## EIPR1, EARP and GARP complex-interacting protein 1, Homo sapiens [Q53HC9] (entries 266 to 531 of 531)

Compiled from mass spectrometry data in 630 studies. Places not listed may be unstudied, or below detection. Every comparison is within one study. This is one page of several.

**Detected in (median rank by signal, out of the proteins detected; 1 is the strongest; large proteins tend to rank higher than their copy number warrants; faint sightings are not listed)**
  OCI-AML3 cells — #3000 of 5200 (2 studies, 2800 to 3100)
  craniopharyngioma — #3000 of 5300 (1 study)
  SKM-1 cells — #3200 of 6000 (1 study)
  premotor cortex — #2500 of 3700 (1 study)
  MDA-MB-415 cells — #2700 of 4000 (1 study)
  SD-1 cells — #3200 of 5700 (1 study)
  SNU-C5 cells (Homo sapiens with Escherichia coli) — #4000 of 9100 (1 study)
  HK-2 cells (Homo sapiens with Severe acute respiratory syndrome coronavirus 2) — #2800 of 4300 (1 study)
  stem cell-derived islets — #2900 of 4700 (1 study)
  leukemic stem/progenitor cells — #3700 of 7800 (1 study)
  peripheral blood AML blasts — #3100 of 5500 (1 study)
  fibroblasts (Homo sapiens with Murine respirovirus) — #3600 of 7300 (1 study)
  BT40 cells — #2900 of 4600 (1 study)
  kidney tubulointerstitium — #3500 of 6800 (1 study)
  iPSC-derived dopaminergic neurons — #4000 of 8800 (1 study)
  Panc 10.05 cells — #3100 of 5500 (1 study)
  MAST109 cells — #4000 of 8700 (1 study)
  esophagus — #3300 of 5900 (2 studies, 3100 to 3400)
  meibomian gland carcinoma cells — #2600 of 3800 (1 study)
  MM6 cells — #3300 of 5900 (1 study)
  Caco-2 cells (Homo sapiens with Severe acute respiratory syndrome coronavirus 2) — #3000 of 5100 (4 studies, 2400 to 4100)
  peripheral blood leukemia cells — #3200 of 5600 (3 studies, 3000 to 3600)
  kidney cortex — #3300 of 6200 (1 study)
  pancreatic duct-like organoids — #2600 of 3900 (1 study)
  carotid atherosclerotic plaque — #2800 of 4400 (1 study)
  ML-2 cells — #3200 of 5800 (1 study)
  HUVEC — #4000 of 8900 (2 studies, 3500 to 4600)
  SNU-C5 cells — #3800 of 8000 (1 study)
  DAOY cells — #3600 of 7000 (1 study)
  pelvis bone marrow — #3200 of 5500 (1 study)
  metastatic pancreatic ductal adenocarcinoma tumor — #3600 of 7000 (1 study)
  endometrium — #2700 of 4000 (1 study)
  keratinocytes — #2800 of 4200 (1 study)
  jejunal enterocytes — #3400 of 6200 (1 study)
  trophoblast stem cells — #3100 of 5200 (2 studies, 2800 to 3400)
  valve interstitial cells — #3700 of 7600 (1 study)
  colon mucosa — #3000 of 4900 (1 study)
  high-grade glioma — #2900 of 4600 (1 study)
  PLB-985 cells — #3300 of 5900 (1 study)
  gingival fibroblasts (Homo sapiens with Human alphaherpesvirus 1) — #3100 of 5200 (1 study)
  HPNE cells — #3000 of 4900 (1 study)
  MIA PaCa-2 cells — #3400 of 6100 (7 studies, 2700 to 3700)
  A673 cells — #3400 of 6300 (1 study)
  D283 Med cells — #4200 of 9600 (1 study)
  KG-1 cells — #3400 of 6000 (1 study)
  mammary epithelial and breast cancer cell lines — #2800 of 4300 (1 study)
  GAMG cells — #3600 of 7000 (2 studies, 3200 to 4100)
  LX-2 cells — #3700 of 7300 (2 studies, 3600 to 3800)
  WaGa cells (Homo sapiens with Merkel cell polyomavirus) — #2700 of 4000 (1 study)
  skull — #3100 of 5100 (1 study)
  glioblastoma cells — #4100 of 8700 (2 studies, 3900 to 4300)
  MUTZ-3 cells — #2800 of 4200 (1 study)
  NALM-6 cells — #4000 of 8100 (1 study)
  A431 cells — #3900 of 8000 (2 studies, 3600 to 4200)
  HEK293T cells — #3500 of 6300 (21 studies, middle half 2900 to 3900)
  EBC-1 cells — #3700 of 7100 (1 study)
  HEK293 cells — #3700 of 7100 (27 studies, middle half 2900 to 4000)
  pancreatic stroma — #3200 of 5300 (1 study)
  A549-hACE2 cells (Homo sapiens with Severe acute respiratory syndrome coronavirus 2) — #3600 of 6700 (1 study)
  MelJuSo cells — #3600 of 6700 (1 study)
  HAP1 cells — #3800 of 7300 (6 studies, 3200 to 4300)
  SW1990 cells — #3700 of 7000 (1 study)
  right atrium — #3300 of 5300 (1 study)
  OCI-AML5 cells — #3400 of 5900 (1 study)
  A549-hACE2 cells — #3700 of 6700 (1 study)
  dermal microvascular endothelial cells — #3600 of 6500 (1 study)
  BLM cells — #3900 of 7700 (1 study)
  induced pluripotent stem cells — #4000 of 7900 (10 studies, middle half 3700 to 4800)
  NCI-H2030 cells — #3600 of 6200 (1 study)
  hESC-derived organoids — #3800 of 7200 (1 study)
  HT-1080 cells — #4100 of 8200 (3 studies, 2500 to 4400)
  HMC3 cells — #4100 of 8100 (2 studies, 2900 to 5200)
  urothelial cells (Homo sapiens with BK polyomavirus) — #3900 of 7500 (1 study)
  RKO cells — #3800 of 7100 (4 studies, 3000 to 4100)
  HEK293T cells (Homo sapiens with Severe acute respiratory syndrome coronavirus 2) — #3300 of 5200 (1 study)
  PNT1A cells — #3300 of 5300 (1 study)
  Calu-3 cells — #3900 of 7400 (2 studies, 3300 to 4600)
  EGI-1 cells — #3500 of 5800 (1 study)
  differentiated neural progenitor cells — #3500 of 5900 (1 study)
  ovarian carcinoma — #3000 of 4400 (1 study)
  left atrium — #3300 of 5300 (1 study)
  foreskin fibroblasts — #3900 of 7200 (1 study)
  bladder cancer cell lines — #3200 of 4900 (1 study)
  liver — #3200 of 4900 (6 studies, 2600 to 4100)
  Huh7 cells — #3900 of 7400 (7 studies, 3200 to 4600)
  urothelial cells — #4000 of 7500 (1 study)
  colon cancer cells — #3600 of 6100 (1 study)
  HFFF-TERT fibroblasts (Homo sapiens with Human betaherpesvirus 5) — #3800 of 7000 (2 studies, 3500 to 4200)
  SUM159PT cells — #3400 of 5500 (3 studies, 2800 to 3600)
  CD34+ hematopoietic stem/progenitor cells — #3800 of 7000 (1 study)
  MM.1S cells — #3500 of 5900 (7 studies, 2600 to 4100)
  MOLT-4 cells — #3400 of 5600 (2 studies, 3400 to 3500)
  HPAC cells — #3600 of 6100 (1 study)
  enteroids — #3700 of 6300 (1 study)
  synovial membrane — #3900 of 7000 (1 study)
  neutrophils — #3300 of 5000 (1 study)
  NCI-H292 cells — #3600 of 6000 (1 study)
  tumor pericytes — #3500 of 5600 (1 study)
  pelvis — #3400 of 5400 (1 study)
  Caco-2 cells — #3500 of 5700 (4 studies, 2100 to 4400)
  EOL-1 cells — #3600 of 5900 (1 study)
  cervical squamous cell carcinoma cells — #3700 of 6300 (1 study)
  KMS-34 cells — #3200 of 4700 (1 study)
  breast — #3800 of 6600 (2 studies, 3400 to 4200)
  Ishikawa cells — #3900 of 6800 (1 study)
  gastric cancer cell lines — #4100 of 7500 (1 study)
  SK-MEL-239 cells — #3200 of 4700 (1 study)
  MFM223 and MDA-MB-231 cells — #3900 of 6900 (1 study)
  pancreatic tumor — #4300 of 8200 (2 studies, 3500 to 5100)
  U2OS cells — #4200 of 8000 (5 studies, 3200 to 4700)
  SK-MEL-2 cells — #3800 of 6600 (1 study)
  iPSC-derived astrocytes — #3900 of 6900 (2 studies, 3200 to 4700)
  H441 cells — #4200 of 7700 (2 studies, 3800 to 4500)
  DKFZ-BT66 cells — #3600 of 5700 (1 study)
  SU.86.86 cells — #4200 of 7900 (1 study)
  renal proximal tubular epithelial cells — #4100 of 7500 (1 study)
  Mono-Mac-6 cells — #3700 of 6000 (1 study)
  ovarian clear cell carcinoma cells — #3700 of 6100 (1 study)
  SCaBER cells — #3500 of 5400 (1 study)
  mammary xenograft tumor (Homo sapiens with Mus musculus) — #4300 of 8100 (1 study)
  exocrine pancreas parenchyma — #3700 of 5900 (1 study)
  cardiac endothelial cells — #4400 of 8400 (1 study)
  low-grade serous ovarian carcinoma cell lines — #3600 of 5500 (1 study)
  T47D cells — #3700 of 5700 (2 studies, 3500 to 3800)
  fibroblasts — #4100 of 7000 (4 studies, 3100 to 5200)
  KYSE-270 cells — #4400 of 8300 (1 study)
  OVCAR-8 cells — #4000 of 6600 (1 study)
  iPSC-derived cardiac cells — #4000 of 6800 (1 study)
  LPS141 cells — #4000 of 6600 (1 study)
  bone marrow mesenchymal stromal cells — #3700 of 5800 (1 study)
  KCNR cells — #4600 of 8700 (1 study)
  TIG-3 cells — #4000 of 6700 (1 study)
  WM239A cells — #4100 of 7200 (1 study)
  KBM-7 cells — #4300 of 7500 (1 study)
  renal proximal tubular epithelial cells (Homo sapiens with BK polyomavirus) — #4200 of 7500 (1 study)
  brain organoids (Homo sapiens with Oropouche virus) — #3500 of 5200 (1 study)
  DKFZ-BT40 cells — #3700 of 5600 (1 study)
  A549-ACE2 cells (Homo sapiens with Severe acute respiratory syndrome-related coronavirus) — #3700 of 5700 (1 study)
  embryonic stem cells — #4400 of 8100 (4 studies, 2700 to 5500)
  HFFF-TERT fibroblasts (Homo sapiens with human cytomegalovirus) — #4200 of 7300 (1 study)
  pericytes — #4000 of 6500 (1 study)
  synovial fibroblasts — #3800 of 6000 (1 study)
  cancer cell lines — #4200 of 7300 (1 study)
  jejunal enteroids — #4100 of 6700 (1 study)
  iPSC-derived neuronal cells — #4400 of 7600 (1 study)
  endothelial colony forming cells — #4500 of 8300 (1 study)
  A549-ACE2 cells (Homo sapiens with Severe acute respiratory syndrome coronavirus 2) — #3900 of 6000 (2 studies, 3600 to 4100)
  HaCaT cells (Homo sapiens with Human alphaherpesvirus 1) — #3800 of 5800 (1 study)
  liver endothelial cells — #4600 of 8400 (1 study)
  pericytes (Homo sapiens with Human immunodeficiency virus 1 with Severe acute respiratory syndrome coronavirus 2) — #4100 of 6500 (1 study)
  brain endothelial cells — #4700 of 8500 (1 study)
  JJN-3 cells — #4600 of 8400 (1 study)
  lung endothelial cells — #4700 of 8500 (1 study)
  OE33 cells — #3700 of 5500 (1 study)
  MD55A3 cells — #4400 of 7700 (1 study)
  OCI-Ly1 cells — #4500 of 7900 (1 study)
  pericytes (Homo sapiens with Severe acute respiratory syndrome coronavirus 2) — #4100 of 6500 (1 study)
  Ewing sarcoma xenograft tumors (Homo sapiens with Mus musculus) — #3800 of 5600 (1 study)
  GP2d cells — #4000 of 6200 (1 study)
  MDA-MB-231-LM2 cells — #3800 of 5600 (1 study)
  aortic endothelial cells — #4700 of 8600 (1 study)
  intestinal organoid monolayers (Homo sapiens with microbial community) — #4100 of 6300 (1 study)
  cultured cancer cells — #4700 of 8300 (1 study)
  A549-ACE2 cells — #4000 of 6000 (2 studies, 3800 to 4200)
  RC-K8 cells — #4600 of 7800 (1 study)
  Mast97 cells — #4900 of 8700 (1 study)
  kidney endothelial cells — #4800 of 8500 (1 study)
  OV231 cells — #4500 of 7200 (1 study)
  induced hepatocytes — #4100 of 5900 (1 study)
  germinal vesicle oocytes — #4100 of 6000 (1 study)
  embryoid bodies — #4600 of 7200 (1 study)
  cardiac organoids — #4400 of 6600 (1 study)
  RCC4 cells — #4300 of 6300 (1 study)
  blood outgrowth endothelial cells — #5000 of 8300 (1 study)
  T-REx-293 cells — #5200 of 8900 (1 study)
  293T cells (Homo sapiens with Severe acute respiratory syndrome coronavirus 2) — #4800 of 7600 (1 study)
  Hep3B2.1-7 cells — #4500 of 6600 (1 study)
  293T cells — #4800 of 7600 (1 study)
  IMR-90 cells — #4800 of 7500 (1 study)
  Huh7 cells (Homo sapiens with MERS coronavirus) — #4700 of 6900 (1 study)
  TEX cells — #4600 of 6800 (1 study)
  SNU-423 cells — #4600 of 6600 (1 study)
  MCF7 and T47D cells — #4900 of 7400 (1 study)
  NCI-H929 cells — #5600 of 8500 (1 study)
  head and neck squamous cell carcinoma tumor — #5900 of 9200 (1 study)
  Flp-In T-REx 293 cells — #5700 of 8300 (1 study)

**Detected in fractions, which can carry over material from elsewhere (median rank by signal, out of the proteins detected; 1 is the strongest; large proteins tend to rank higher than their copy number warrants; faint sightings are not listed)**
  LS1034 cells, culture medium — #1200 of 5700 (1 study)
  Jurkat cells, extracellular vesicles — #1200 of 4100 (2 studies, 1100 to 1300)
  engineered vascular tissue, ECM-enriched extract (guanidine) — #2000 of 7800 (1 study)

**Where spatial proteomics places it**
  ribosome (UniProt gives Golgi) — SGBS adipocytes
  ribosome — CFBE41o- cells

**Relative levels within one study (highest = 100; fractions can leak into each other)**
  HT-29 cells 100, induced pluripotent stem cells 52, RKO cells 33
  foreskin fibroblasts 100, embryoid bodies 76, embryonic stem cells 55
  ME-1 cells 100, MV4-11 cells 96, MM1 cells 81, HEL92.1.7 cells 79, down to UT-7 cells 19
  A375 cells 100, SK-MEL-1 cells 85, SK-MEL-3 cells 80, G-361 cells 76, down to RPMI-7951 cells 46
  TT cells 100, COR-L24 cells 92, SU.86.86 cells 41, KYSE-270 cells 39
  Jurkat cells 100, SK-N-AS cells 48, CAL-33 cells 40, HEK293T cells 33
  HepG2 cells 100, PLC/PRF/5 cells 92, SNU-182 cells 83, HuH-1 cells 77, down to HuH-6 cells 36
  Jurkat cells 100, SK-MEL-2 cells 60, NCI-H2030 cells 56, K562 cells 55, down to BLM cells 37
  AsPC-1 cells 100, PANC-1 cells 85, MIA PaCa-2 cells 83, Panc 10.05 cells 72, down to SW1990 cells 56
  HepG2 cells 100, PLC/PRF/5 cells 92, SNU-182 cells 83, HuH-1 cells 78, down to Huh-6 cells 36
  CaOV3 cells 100, KURAMOCHI cells 67, NIH:OVCAR-3 cells 64, OVSAHO cells 63, down to SK-OV-3 cells 13
  fractions of neural stem cells: cytosol 100, whole 80, nucleus 49

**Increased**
  SARS-CoV-2 infection (24 h) vs mock [human Calu-3 cells]: 1.8× (n=3)
  cortical organoids (IDMA medium) vs undifferentiated iPSCs [10-week cortical organoids differentiated from human induced pluripotent stem cells vs human induced pluripotent stem cells (UCLiOO017-A-1 line)]: 2.6× (n=3)
  cortical organoids (BrainPhys medium) vs undifferentiated iPSCs [10-week cortical organoids differentiated from human induced pluripotent stem cells vs human induced pluripotent stem cells (UCLiOO017-A-1 line)]: 2.4× (n=3)
  14 days of differentiation (PBS) vs undifferentiated [human neural stem cells differentiated in culture for 14 days vs human neural stem cells in culture]: 1.9× (n=3)
  90 days of differentiation vs undifferentiated stem cells [human neocortex-derived neuroepithelial stem cell cultures]: 1.7× (n=3)
  embryoid body differentiation vs undifferentiated stem cells [embryoid bodies differentiated from human H9 embryonic stem cells vs human H9 embryonic stem cells]: 1.3× (n=3)
  MG132 vs DMSO in cysteine-free medium [human HEK293T cells]: 1.6× (n=4)
  Inflachromene (5 days) vs untreated [proliferative early-passage human IMR90 lung fibroblasts]: 1.6× (n=3)
  day 4 vs day 0 of neuronal differentiation [H9 human embryonic stem cells differentiating into induced neurons by NGN2 induction]: 1.5× (n=2)
  day 6 vs day 0 of neuronal differentiation [H9 human embryonic stem cells differentiating into induced neurons by NGN2 induction]: 1.5× (n=2)
  day 8 vs day 0 of neuronal differentiation [H9 human embryonic stem cells differentiating into induced neurons by NGN2 induction]: 1.8× (n=2)
  day 10 vs day 0 of neuronal differentiation [H9 human embryonic stem cells differentiating into induced neurons by NGN2 induction]: 1.8× (n=2); this study has 2 more such comparisons
  day 7 of neuronal induction vs undifferentiated iPSCs [human iPSC-derived cells carrying doxycycline-inducible NGN2, cultured feeder-free]: 2.3× (n=3)
  day 14 of neuronal induction vs undifferentiated iPSCs [human iPSC-derived cells carrying doxycycline-inducible NGN2, cultured feeder-free]: 2.1× (n=3)
  day 17 of differentiation vs day 0 [human induced pluripotent stem cells differentiated into keratinocytes in culture]: 1.6× (n=5)
  day 3 of neuronal differentiation vs undifferentiated iPSCs [human KOLF2.1J iPSCs differentiated into neurons in culture]: 1.8× (n=5)
  day 7 of neuronal differentiation vs undifferentiated iPSCs [human KOLF2.1J iPSCs differentiated into neurons in culture]: 2.4× (n=5)
  day 10 of neuronal differentiation vs undifferentiated iPSCs [human KOLF2.1J iPSCs differentiated into neurons in culture]: 3.2× (n=5)
  day 14 of neuronal differentiation vs undifferentiated iPSCs [human KOLF2.1J iPSCs differentiated into neurons in culture]: 3.3× (n=5); this study has 2 more such comparisons
  differentiation day 4 (96 h) vs proliferating myoblasts (day -1) [immortalized human KM155C25 skeletal muscle satellite cells]: 1.4× (n=3)
  hepatocellular carcinoma tumor vs adjacent non-tumor tissue [liver tissue from patients with hepatocellular carcinoma]: 1.5× (n=124)
  apalutamide-resistant vs parental [human LNCaP prostate cancer cells grown as 3D organoids in matrix]: quantified only in Apalutamide-resistant 3D (n=4)
  day 15 of differentiation vs day 0, wild type [human LUHMES cells differentiated towards neurons in culture]: 2.2× (n=3)
  formalin-fixed paraffin-embedded vs fresh frozen preservation [WHO grade I meningioma tumour tissue from patients]: 1.7× (n=8)
  TA shRNA knockdown vs wild type (10 days) [human MKL-1 Merkel cell carcinoma cells]: 1.7× (n=3)
  IGF1 supplementation vs none, day 8 of differentiation [primary human myotubes differentiated in culture from skeletal muscle myoblasts in serum-free medium]: 1.7× (n=4)
  IGF1 supplementation vs none, day 9 of differentiation [primary human myotubes differentiated in culture from skeletal muscle myoblasts in serum-free medium]: 1.7× (n=4)
  IGF1 supplementation vs none, day 10 of differentiation [primary human myotubes differentiated in culture from skeletal muscle myoblasts in serum-free medium]: 1.9× (n=4)
  day 10 vs day 1 of differentiation, with IGF1 [primary human myotubes differentiated in culture from skeletal muscle myoblasts in serum-free medium]: 1.9× (n=4)
  PC3 prostate cancer cells vs benign RWPE-1 cells, both in MEM [human PC3 prostate cancer cells vs human RWPE-1 benign prostate epithelial cells]: 1.6× (n=3)
  day 3 vs day 0 of neuronal induction, 2D culture [human ReNcell neural stem cells differentiated into neurons]: 1.4× (n=2)
  day 8 vs day 0 of neuronal induction, 2D culture [human ReNcell neural stem cells differentiated into neurons]: 1.7× (n=2)
  day 18 vs day 0 of neuronal induction, 2D culture [human ReNcell neural stem cells differentiated into neurons]: 1.7× (n=2)
  day 18 vs day 0 of neuronal induction, 3D culture [human ReNcell neural stem cells differentiated into neurons]: 1.6× (n=2)
  MZ1-resistant vs parental [human SUM159 breast cancer cells]: 1.9× (n=4)
  reconditioning with whole blood vs decellularized [tissue-engineered human veins]: 1.3× (n=15)
  etoposide-resistant WERI-ETOR vs parental WERI-RB1 [human WERI-RB1 retinoblastoma cells]: 1.6× (n=5)

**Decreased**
  LIN28B siRNA vs non-targeting control siRNA [human Daoy medulloblastoma cells]: 1.6× (n=3)
  cerebral amyloid angiopathy vs non-demented controls (Braak 0-3) [frontal cortex tissue homogenates from human donors]: 1.6× (n=5)
  5 µM FRB44 vs untreated [patient-derived GNS166 glioma stem cells cultured as adherent neural stem cell cultures]: 1.7× (n=4)
  5 µM FRB56 vs untreated [patient-derived GNS166 glioma stem cells cultured as adherent neural stem cell cultures]: 1.6× (n=4)
  iPSC 201B7 vs parental dermal fibroblasts [human induced pluripotent stem cells 201B7 vs human dermal fibroblasts HDF1388 in culture]: 2.8× (n=3)
  chronic BRAF-inhibitor resistant vs parental, both DMSO-treated [human K029A melanoma cells]: 1.4× (n=3)
  doxycycline-induced expanded PABPN1 (Ala16) vs vehicle [cytosolic fraction of human MB135 myoblasts with inducible PABPN1 Ala16]: 1.6× (n=3)
  chronic vs acute stimulation at day 6 [in vitro stimulated primary human T cells]: 3.2× (n=3)
  H2O2 (20 min) vs untreated [chromatin fraction of human U2OS cells]: 1.8× (n=4)

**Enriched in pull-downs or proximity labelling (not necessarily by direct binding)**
  APEX2-ULK1 vs APEX2 alone, both with non-targeting siRNA [APEX2 proximity-labelling streptavidin pull-downs from human HEK293 Flp-In T-REx cells]: 4× (n=3)
  APEX2-ULK1 vs APEX2 alone, both with FIP200 siRNA [APEX2 proximity-labelling streptavidin pull-downs from human HEK293 Flp-In T-REx cells]: 3.7× (n=3)
  EV RNA-tagged pull-down vs control, 1 h co-incubation [RNA-binding protein pull-downs from human Jurkat T cells co-incubated with EVs from RBE cells]: 2.5× (n=3)
  StcE E447D pull-down vs unenriched lysate [StcE E447D mucin pull-downs from human K562 leukemia cell lysate vs human K562 leukemia cell lysate]: 34× (n=3)

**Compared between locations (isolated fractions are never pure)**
  late vs early endosomes, infected without amphotericin B [Homo sapiens A549 cells]: 1.6× higher (n=3)
  density fraction 4 (endo-lysosomal-enriched EVs) vs fraction 1 (plasma membrane-enriched EVs) [extracellular vesicles isolated by density gradient from postmortem brain tissue of individuals with Alzheimer's disease]: 4.7× higher (n=8)
  nucleus vs cytosol, resting cells [Homo sapiens CD4+ T cells]: 4.2× lower (n=3)
  membrane/organelle fraction vs cytosol, resting cells [Homo sapiens CD4+ T cells]: 2.4× lower (n=3)
  foreskin fibroblasts vs H9 embryonic stem cells [Homo sapiens]: 1.8× higher (n=3)
  foreskin fibroblasts vs HS980 embryonic stem cells [Homo sapiens]: 1.6× higher (n=3)
  nuclear fraction vs cytoplasmic fraction [Homo sapiens HEK293F cells]: 1.7× lower (n=4)
  HepG2 cells vs PH5CH hepatocytes [Homo sapiens]: 2.4× higher (n=3)
  HT-29 cells vs iPSCs [Homo sapiens]: 2× higher (n=3)
  KURAMOCHI vs CAOV3 cells [Homo sapiens]: 1.5× lower (n=6)
  nucleus vs whole cell input [human neural stem cells]: 1.6× lower (n=4)
  nucleus vs cytosol [human neural stem cells]: 2.1× lower (n=4)
  RKO cells vs iPSCs [Homo sapiens]: 1.5× lower (n=3)